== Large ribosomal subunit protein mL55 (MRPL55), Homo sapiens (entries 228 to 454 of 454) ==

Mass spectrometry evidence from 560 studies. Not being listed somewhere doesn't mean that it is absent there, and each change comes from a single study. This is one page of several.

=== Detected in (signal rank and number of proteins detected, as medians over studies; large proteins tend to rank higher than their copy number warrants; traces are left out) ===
  PLB-985 cells [#3400 of 5900 (1 study)]
  UM-UC-3 cells [#3200 of 5200 (1 study)]
  SUM159PT cells [#3500 of 6400 (2 studies, 2400 to 4600)]
  ovarian tumor [#4000 of 8100 (2 studies, 3500 to 4400)]
  KCNR cells [#4100 of 8700 (1 study)]
  GAMG cells [#3700 of 7000 (2 studies, 3400 to 4000)]
  keratinocytes [#2800 of 4000 (2 studies, 2600 to 3000)]
  KG-1a cells [#3400 of 6000 (1 study)]
  coronary artery endothelial cells [#3100 of 4800 (1 study)]
  T-ALL cells [#3800 of 7500 (1 study)]
  EBC-1 cells [#3700 of 7100 (1 study)]
  T cells [#3300 of 5400 (1 study)]
  MV4-11 cells [#3600 of 6300 (4 studies, 1700 to 4200)]
  pericytes [#3600 of 6500 (1 study)]
  MDA-MB-231 cells [#3400 of 5700 (14 studies, middle half 2800 to 3900)]
  SD-1 cells [#3400 of 5700 (1 study)]
  bronchial epithelial cells (Homo sapiens with Severe acute respiratory syndrome-related coronavirus) [#3300 of 5400 (1 study)]
  kidney [#3000 of 4500 (1 study)]
  PNT1A cells [#3300 of 5300 (1 study)]
  KM12L4a cells [#3400 of 5600 (1 study)]
  monocyte-derived macrophages [#3600 of 6300 (2 studies, 3400 to 3700)]
  anterior lens capsule [#3400 of 5500 (1 study)]
  SIG-M5 cells [#3500 of 5800 (1 study)]
  pancreas [#3600 of 6300 (2 studies, 3100 to 4100)]
  RKO cells [#3700 of 6600 (4 studies, 2200 to 4100)]
  lung [#4500 of 9800 (2 studies, 4300 to 4800)]
  T2 cells [#3100 of 4700 (1 study)]
  DU145 cells [#3600 of 6200 (2 studies, 3400 to 3800)]
  peripheral blood mononuclear cells [#3800 of 6600 (1 study)]
  cultured adipocytes [#3600 of 6000 (1 study)]
  ME-1 cells [#3500 of 5800 (1 study)]
  bile duct [#3200 of 4600 (1 study)]
  mammary xenograft tumor (Homo sapiens with Mus musculus) [#4200 of 8100 (1 study)]
  interventricular septum [#3400 of 5400 (1 study)]
  AC16 cells [#3700 of 6500 (2 studies, 3200 to 4300)]
  breast [#3600 of 5900 (1 study)]
  medulloblastoma [#4100 of 7700 (2 studies, 3400 to 4800)]
  LPS141 cells [#3800 of 6600 (1 study)]
  dermal lymphatic endothelial cells [#3200 of 4600 (1 study)]
  HPAF-II cells [#3300 of 4900 (1 study)]
  myotubes [#3300 of 4800 (1 study)]
  SK-N-BE(2) cells (Homo sapiens with Human alphaherpesvirus 3) [#3500 of 5600 (1 study)]
  U937 cells [#3200 of 4700 (2 studies, 2100 to 4400)]
  NB4 cells [#3700 of 6000 (1 study)]
  DKFZ-BT40 cells [#3600 of 5600 (1 study)]
  astrocytes (Homo sapiens with Human immunodeficiency virus 1 with Severe acute respiratory syndrome coronavirus 2) [#3500 of 5600 (1 study)]
  A549-ACE2 cells (Homo sapiens with Severe acute respiratory syndrome-related coronavirus) [#3600 of 5700 (1 study)]
  kidney tubular epithelial cells [#4600 of 9200 (1 study)]
  induced pluripotent stem cells [#4200 of 7800 (11 studies, middle half 2800 to 4800)]
  Calu-3 cells (Homo sapiens with Severe acute respiratory syndrome coronavirus 2) [#4100 of 7400 (3 studies, 1800 to 4400)]
  pancreatic islets [#3200 of 4700 (1 study)]
  MFM223 and MDA-MB-231 cells [#4000 of 6900 (1 study)]
  CD8+ CAR-T cells [#3800 of 6400 (1 study)]
  midbrain organoids [#3800 of 6300 (1 study)]
  peripheral blood leukemia cells [#3600 of 5600 (2 studies)]
  A-498 cells [#4100 of 7400 (1 study)]
  AsPC-1 cells [#4000 of 6700 (1 study)]
  Ewing sarcoma cells [#4200 of 7300 (1 study)]
  bronchial epithelial cells [#3600 of 5500 (1 study)]
  CD4+ T cells [#4300 of 7700 (2 studies, 3600 to 5000)]
  trophectoderm-like cells [#4600 of 8600 (1 study)]
  left atrium [#3600 of 5300 (1 study)]
  HFF-1 cells (Homo sapiens with Human betaherpesvirus 5) [#3500 of 5100 (1 study)]
  SKM-1 cells [#3800 of 6000 (1 study)]
  astrocytes (Homo sapiens with Severe acute respiratory syndrome coronavirus 2) [#3700 of 5600 (1 study)]
  prefrontal cortex [#4600 of 8500 (1 study)]
  LGG275 astrocytoma cells [#3600 of 5300 (1 study)]
  colon organoids [#4300 of 7500 (1 study)]
  NCI-H660 cells [#4800 of 9500 (1 study)]
  293T cells (Homo sapiens with Severe acute respiratory syndrome coronavirus 2) [#4300 of 7600 (1 study)]
  Huh7 cells (Homo sapiens with Severe acute respiratory syndrome coronavirus 2) [#4300 of 7600 (1 study)]
  enteroids [#4000 of 6300 (1 study)]
  MRC-5 cells (Homo sapiens with Simian adenovirus Y25 with Severe acute respiratory syndrome coronavirus 2) [#3900 of 5900 (1 study)]
  Mast97 cells [#4700 of 8700 (1 study)]
  293T cells [#4400 of 7600 (1 study)]
  HaCaT cells (Homo sapiens with Human alphaherpesvirus 1) [#3900 of 5800 (1 study)]
  COR-L24 cells [#4700 of 8500 (1 study)]
  K029A cells [#4100 of 6600 (1 study)]
  cultured cancer cells [#4700 of 8300 (1 study)]
  peripheral blood AML blasts [#3800 of 5500 (1 study)]
  MRC-5 cells [#3900 of 5900 (1 study)]
  HFF-1 cells [#3800 of 5400 (3 studies, 2400 to 4300)]
  RCC4 cells [#4100 of 6300 (1 study)]
  HEL92.1.7 cells [#3900 of 5800 (1 study)]
  foreskin fibroblasts [#4900 of 9000 (1 study)]
  OCI-AML2 cells [#4000 of 6100 (1 study)]
  colon goblet cells [#4300 of 6800 (1 study)]
  LS180 cells [#5400 of 11000 (1 study)]
  iPSC-derived neuronal cells [#4600 of 7600 (1 study)]
  QBI-293 cells [#4400 of 7000 (1 study)]
  SKOV3-IP1 cells [#4200 of 6300 (1 study)]
  ML-2 cells [#4000 of 5800 (1 study)]
  NCI-H929 cells [#4900 of 8500 (1 study)]
  MM6 cells [#4100 of 5900 (1 study)]
  EOL-1 cells [#4100 of 5900 (1 study)]
  BT-20 cells [#4800 of 8100 (1 study)]
  Mono-Mac-6 cells [#4200 of 6000 (1 study)]
  cerebral organoids [#4700 of 7700 (2 studies, 4400 to 5000)]
  prostate cancer organoids [#4600 of 7100 (1 study)]
  LX-2 cells [#4600 of 7300 (2 studies, 4600 to 4700)]
  LNCaP AI cells [#4500 of 6700 (1 study)]
  colorectal tumor [#4900 of 8000 (2 studies, 3100 to 6800)]
  urothelial cells [#4800 of 7500 (1 study)]
  pancreatic neuroendocrine neoplasm [#4700 of 7000 (1 study)]
  RC-K8 cells [#5000 of 7800 (1 study)]
  kidney tubulointerstitium [#4600 of 6800 (1 study)]
  mesenchymal stem cells [#5000 of 7500 (1 study)]
  SK-MEL-28 cells [#6000 of 11000 (1 study)]
  JJN-3 cells [#5300 of 8400 (1 study)]
  urothelial cells (Homo sapiens with BK polyomavirus) [#5100 of 7500 (1 study)]
  1BR3-hTERT cells [#5100 of 7400 (1 study)]
  gastric cancer cell lines [#5100 of 7500 (1 study)]
  1321N1 cells [#6200 of 11000 (1 study)]
  renal proximal tubular epithelial cells [#5200 of 7500 (1 study)]
  MDA-MB-468 cells [#6600 of 11000 (1 study)]
  embryoid bodies [#6300 of 9000 (1 study)]

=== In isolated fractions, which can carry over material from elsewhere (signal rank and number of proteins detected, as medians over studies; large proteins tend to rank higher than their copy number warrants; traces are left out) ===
  HEK293T cells, mitoribosomes [#58 of 580 (1 study)]
  HEK293T cells, mitochondria [#300 of 2800 (3 studies, 180 to 600)]
  K562 cells, mitochondria [#330 of 3100 (1 study)]
  K562 cells, mitochondria soluble fraction [#380 of 2200 (1 study)]
  U2OS cells, mitochondria-enriched membranes [#760 of 3900 (1 study)]
  HEK293 cells, mitochondria [#960 of 5200 (4 studies, 220 to 1700)]
  HEK293F cells, microsomes [#790 of 3500 (1 study)]
  U2OS cells, mitochondrial membranes [#840 of 3600 (1 study)]
  HCT116 cells, mitochondria [#740 of 2700 (1 study)]
  HAP1 cells, mitochondria [#790 of 2700 (1 study)]
  MDA-MB-231 cells, membranes [#1100 of 4300 (1 study)]
  iPSC-derived cardiac fibroblast matrix, decellularized extracellular matrix [#1700 of 5700 (1 study)]
  engineered vascular tissue, ECM-enriched extract (guanidine) [#2000 of 7800 (1 study)]

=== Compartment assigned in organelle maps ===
  mitochondrion [U2OS cells, Flp-In 293 cells, MRC-5 cells, fibroblasts, liver, HEK293 cells, SGBS adipocytes, THP-1 cells, iNeurons, A549 cells]

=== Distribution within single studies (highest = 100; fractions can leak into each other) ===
  foreskin fibroblasts 100, embryoid bodies 47, embryonic stem cells 41
  HL-60 cells 100, SET-2 cells 76, OCI-AML5 cells 75, KG-1 cells 71, down to U-937 cells 22
  SU.86.86 cells 100, KYSE-270 cells 100, TT cells 80, COR-L24 cells 47
  HEK293T cells 100, CAL-33 cells 97, SK-N-AS cells 62, Jurkat cells 43
  HepG2 cells 100, HuH-1 cells 86, HuH-6 cells 72, PLC/PRF/5 cells 68, down to SNU-387 cells 36
  HepG2 cells 100, HuH-1 cells 87, Huh-6 cells 72, PLC/PRF/5 cells 68, down to PH5CH-LTm cells 31
  CaOV3 cells 100, JHOC-5 cells 85, IGROV1 cells 74, OVSAHO cells 74, down to SK-OV-3 cells 39
  fractions of MDA-MB-231 cells: motile vesicles 100, blebbisomes 50, large extracellular vesicles 26, small extracellular vesicles 1

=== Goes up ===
  vemurafenib (24 h) vs untreated, in human A375 melanoma cells: 1.6x (n=3)
  HIV-1 and SARS-CoV-2 co-infection vs mock, in primary human brain astrocytes cultured from healthy cortical tissue: 1.4x (n=3)
  triple-negative breast tumor vs matched adjacent non-tumor tissue, in surgically resected breast tissue from patients with triple-negative breast cancer: 2.3x (n=9)
  SARS-CoV-2 infection vs mock, both vehicle-treated, in primary normal human bronchial epithelial cells (NHBE) grown in culture: 1.8x (n=6)
  cortical organoids (BrainPhys medium) vs undifferentiated iPSCs, in 10-week cortical organoids differentiated from human induced pluripotent stem cells vs human induced pluripotent stem cells (UCLiOO017-A-1 line): 1.5x (n=3)
  rosiglitazone vs solvent control, in adipocytes differentiated in culture from stromal vascular fraction cells of human subcutaneous adipose tissue: 2.6x (n=7)
  BRG1 knockout after 8 months vs early time point, in human HCT116 colorectal cancer cells: 1.3x (n=2)
  FLAG-UPF3A overexpression vs wild type, in human HEK293 cells: quantified only in UPF3A overexpression (n=4)
  day 11 vs day 7 of culture, in human hematopoietic stem cells cultured ex vivo: 2.7x (n=4)
  narciclasine (24 h) vs DMSO, in human HMC3 microglial cells: 1.6x (n=3)
  Torin2 (24 h) vs DMSO, in human HMC3 microglial cells: 1.5x (n=3)
  replicative senescent vs proliferative, in NP-40-insoluble fraction of human IMR90 lung fibroblasts: 1.7x (n=4)
  passage 0 vs day 17 of differentiation, in human induced pluripotent stem cells differentiated into keratinocytes in culture: 1.6x (n=5)
  day 5 vs day 0 of doxycycline-induced NGN3 differentiation, in human NGN3-inducible iPSC-derived neurons (NGN3m line) differentiated in culture: 2x (n=3)
  day 5 vs day 3 of doxycycline-induced NGN3 differentiation, in human NGN3-inducible iPSC-derived neurons (NGN3m line) differentiated in culture: 2.7x (n=3)
  day 7 of differentiation vs day 0 iPSCs, in human Ff-I01 iPSCs differentiated into hepatocyte-like cells in 2D culture: 2x (n=3)
  day 9 of differentiation vs day 0 iPSCs, in human Ff-I01 iPSCs differentiated into hepatocyte-like cells in 2D culture: 1.5x (n=3)
  day 11 of differentiation vs day 0 iPSCs, in human Ff-I01 iPSCs differentiated into hepatocyte-like cells in 2D culture: 1.6x (n=3)
  day 13 of differentiation vs day 0 iPSCs, in human Ff-I01 iPSCs differentiated into hepatocyte-like cells in 2D culture: 2x (n=3); this study has 2 more such comparisons
  LIN28A shRNA knockdown vs scrambled shRNA, in human imatinib-resistant ImR K562 cells transduced with shRNA: 1.6x (n=3)
  differentiation day 3 (72 h) vs proliferating myoblasts (day -1), in immortalized human KM155C25 skeletal muscle satellite cells: 1.3x (n=3)
  differentiation day 4 (96 h) vs proliferating myoblasts (day -1), in immortalized human KM155C25 skeletal muscle satellite cells: 1.5x (n=3)
  hepatocellular carcinoma tumor vs adjacent non-tumor tissue, in liver tissue from patients with hepatocellular carcinoma: 2x (n=124)
  LNCaP prostate cancer cells vs benign RWPE-1 cells, both in MEM, in human LNCaP prostate cancer cells vs human RWPE-1 benign prostate epithelial cells: 1.7x (n=3)
  co-culture with neural progenitor cells vs spheroids alone, in human MCF-7 breast cancer cells FACS-sorted from 3D spheroids: 1.5x (n=4)
  wild-type CXCR4 overexpression vs control, in human MDA-MB-231 breast cancer cells: 6.6x (n=3)
  E14 (1 µM, 18 h) vs DMSO, in human MM.1S multiple myeloma cells: 2x (n=4)
  doxycycline-induced CDS2 knockout vs DMSO vehicle, in human OMM2.5 uveal melanoma cells expressing Cas9 with a doxycycline-inducible CDS2 sgRNA: 1.4x (n=3)
  day 59 duct-like organoids vs day 13 pancreatic progenitors, in pancreatic cells differentiated in vitro from human embryonic stem cell line HUES8: 1.4x (n=3)
  FT671 vs DMSO, undifferentiated, in human SH-SY5Y neuroblastoma cells: 1.5x (n=3)
  retinoic acid in 10% FBS for 6 days vs undifferentiated, in human SH-SY5Y neuroblastoma cells: 2.3x (n=3)
  retinoic acid in 3% FBS for 6 days vs undifferentiated, in human SH-SY5Y neuroblastoma cells: 2.4x (n=3)
  temozolomide for 6 days vs untreated, in human U251 glioblastoma cells under continuous temozolomide treatment: 1.7x (n=5)

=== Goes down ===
  PeS-9 (4 µM, 48 h) vs DMSO vehicle, in human 22Rv1 prostate cancer cells: 2.3x (n=3)
  TGS1 knockdown vs control shRNA, in human acute myeloid leukaemia cells: 1.6x (n=3)
  LPS (24 h) vs untreated, in differentiated polarized monolayers of human ARPE-19 cells: 1.9x (n=3)
  SARS-CoV-2 infection (24 h) vs mock, in human Calu-3 cells: 1.3x (n=3)
  IMT1 (24 h) vs untreated, in cultured human cancer cells: 1.7x (n=5)
  IMT1 (48 h) vs untreated, in cultured human cancer cells: 2.8x (n=5)
  IMT1 (96 h) vs untreated, in cultured human cancer cells: 4x (n=5)
  hESC-macrophage engraftment vs no macrophages, day 3, in engineered cardiac microtissues from human embryonic stem cell-derived cardiomyocytes and fibroblasts: 1.6x (n=7)
  GC7 vs untreated, in human DU145 prostate cancer cells: quantified only in DU145 control (n=3)
  40 µM berberine vs DMSO control, in human HCT116 colon cancer cells: 2.1x (n=3, technical repeats)
  COX6B1 knockout vs wild type, in human HEK293 cells: 2.5x (n=3)
  ATP5F1B knockout vs wild type, in human HEK293 cells: 2.5x (n=3)
  chronic heat stress 39 °C for 4 days vs 37 °C, Hsp90α knockout, in human HEK293T cells: 1.7x (n=3)
  chronic heat stress 39 °C for 4 days vs 37 °C, Hsp90β knockout, in human HEK293T cells: 1.5x (n=3)
  MG132 vs DMSO in complete medium, in human HEK293T cells: 2.2x (n=4)
  MG132 vs DMSO in cysteine-free medium, in human HEK293T cells: 1.7x (n=4)
  HNF4A DNA-binding domain deletion vs wild type, at day 16, in immature hepatocytes (day 16 of differentiation) derived from human embryonic stem cells: 1.5x (n=4)
  HK83 Δtle5 Δglh vs wild-type HK83, both with A. actinomycetemcomitans JP2, in immortalized human gingival keratinocyte HGEK-16 cells: 2.4x (n=6)
  day 7 vs day 0 of differentiation, in human imBMEP-A immortalized bone marrow erythroid progenitor cells: 2.1x (n=8)
  hydrogen peroxide (2 h, lysed 24 h later) vs untreated, in proliferative early-passage human IMR90 lung fibroblasts: 2.2x (n=3)
  day 7 of neuronal differentiation vs undifferentiated iPSCs, in human KOLF2.1J iPSCs differentiated into neurons in culture: 5.6x (n=5)
  day 10 of neuronal differentiation vs undifferentiated iPSCs, in human KOLF2.1J iPSCs differentiated into neurons in culture: 4.6x (n=5)
  day 14 of neuronal differentiation vs undifferentiated iPSCs, in human KOLF2.1J iPSCs differentiated into neurons in culture: 6.3x (n=5)
  day 21 of neuronal differentiation vs undifferentiated iPSCs, in human KOLF2.1J iPSCs differentiated into neurons in culture: 6.2x (n=5)
  day 28 of neuronal differentiation vs undifferentiated iPSCs, in human KOLF2.1J iPSCs differentiated into neurons in culture: 6.8x (n=5)
  HSV-1 (MOI 0.1, 5 days) vs mock infection, in human iPSC-derived (KOLF2.1J) neurons differentiated for 21 days: 1.6x (n=3)
  HSV-1 (MOI 1, 5 days) vs mock infection, in human iPSC-derived (KOLF2.1J) neurons differentiated for 21 days: 1.6x (n=3)
  HSV-1 (MOI 5, 5 days) vs mock infection, in human iPSC-derived (KOLF2.1J) neurons differentiated for 21 days: 2.1x (n=3)
  GC7 vs untreated, in human LNCaP prostate cancer cells: 3.9x (n=3)
  day 15 of differentiation vs day 0, wild type, in human LUHMES cells differentiated towards neurons in culture: 1.7x (n=3)
  3T3-L1A-derived extracellular vesicles (2 µg/ml, 48 h) vs untreated, in human MCF-7 breast cancer cells: 1.8x (n=9)
  TR-57 (150 nM, 48 h) vs DMSO vehicle, in human MDA-MB-231 triple-negative breast cancer cells: 2.2x (n=11)
  JWJ-01-306 (5 days) vs DMSO, in human pancreatic ductal adenocarcinoma cells: 1.5x (n=3)
  sotorasib plus JWJ-01-306 vs sotorasib alone (5 days), in human pancreatic ductal adenocarcinoma cells: 1.5x (n=3)
  day 18 vs day 0 of neuronal induction, 2D culture, in human ReNcell neural stem cells differentiated into neurons: 1.7x (n=2)
  10 µM TBBPA vs DMSO (8 days), in in vitro differentiated human SGBS adipocytes: 2.1x (n=4)

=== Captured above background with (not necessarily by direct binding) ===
  PHB2-BirA*-Flag pull-down vs BirA*-Flag alone, in streptavidin pull-downs from human cultured cells expressing BirA*-Flag fusions: 18x (n=3)
  KAT6A wild-type pull-down vs GFP alone, in anti-FLAG pull-downs from human HEK293 cells stably expressing FLAG-HA-tagged proteins: quantified only in KAT6A wild-type (n=2)
  MTS-APEX2 labelling pull-down vs negative control, in streptavidin pull-downs of biotin-labelled proteins from human HEK293 cells expressing mitochondrial matrix-targeted APEX2: quantified only in MTS-APEX2 (n=3)
  anti-SSBP1 antibody vs control IgG, in antibody-guided proximity-labeling pull-downs from human HEK293T cells: quantified only in SSBP1 antibody (n=3)
  NDUFAB1-FLAG pull-down vs wild-type control pull-down, in anti-FLAG pull-downs from human HEK293T cells: 3.7x (n=3)
  GTPBP5::FLAG pull-down vs control HEK293T FLAG pull-down, in anti-FLAG pull-downs from mitochondria of human HEK293T Flp-In T-REx cells: 10x (n=2)
  H1.2 pull-down vs empty beads, in Strep-Tactin pull-downs from human HEK293T cell lysate: 100x (n=3)
  H1.2 pull-down vs beads only, in Strep-tag pull-downs from human HEK293T cell lysate with recombinant H1.2 bait vs Strep-tag pull-downs from human HEK293T cell lysate with no bait protein: 96x (n=3)
  Flag-YTHDC1 pull-down vs empty vector pull-down, in anti-FLAG pull-downs from human HEK293T cells: 6.7x (n=3)
  TLR7 probe vs IgG control, in streptavidin pull-downs of cell-surface proximity-labelled human MEL562 melanoma cells: 6.4x (n=3)
  FLAG-CT45 pull-down vs FLAG alone, in anti-FLAG pull-downs from human OVCAR5 cells: quantified only in FLAG-CT45 (n=3)

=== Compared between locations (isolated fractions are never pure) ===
  membrane/organelle fraction vs cytosol, resting cells, in Homo sapiens CD4+ T cells: 3.6x higher (n=3)
  foreskin fibroblasts vs H9 embryonic stem cells, in Homo sapiens: 2.3x higher (n=3)
  HepG2 cells vs PH5CH hepatocytes, in Homo sapiens: 1.6x higher (n=3)
  left atrium vs left ventricle, in human heart tissue biopsies from patients undergoing mitral valve surgery: 1.9x lower (n=3)
  MoVes vs small EVs, in extracellular vesicles from human MDA-MB-231 breast cancer cells: 120x higher (n=3)
  nucleus vs whole cell input, in human neural stem cells: 1.8x lower (n=4)
  nucleus vs cytosol, in human neural stem cells: 1.8x lower (n=4)
  ductal organoids vs exocrine tissue, in Homo sapiens: 5.4x higher (n=2)

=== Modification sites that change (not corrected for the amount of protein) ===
  S85 phosphorylation (Q7Z7F7): kinase-dead DYRK1A(K188R)-SFB vs wild-type DYRK1A-SFB overexpression, in human RPE-1 retinal pigment epithelial cells: 1.5x lower (n=4)